xnp-1 Transcriptional regulator ATRX homolog in Caenorhabditis elegans

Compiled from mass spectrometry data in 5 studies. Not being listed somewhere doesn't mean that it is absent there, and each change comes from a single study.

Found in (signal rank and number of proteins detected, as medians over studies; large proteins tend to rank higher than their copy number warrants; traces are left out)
whole body — #3000 of 5300 (1 study)
whole animal — #3000 of 5200 (2 studies, 2000 to 4000)
L4 larva — #3700 of 6000 (1 study)
young adult — #3700 of 5400 (1 study)

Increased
day 6 vs day 0, wild type — insoluble protein aggregates from Caenorhabditis elegans — 2.8-fold (n=3)
ufd-3 mutant vs wild type — whole Caenorhabditis elegans worms — 3-fold (n=3)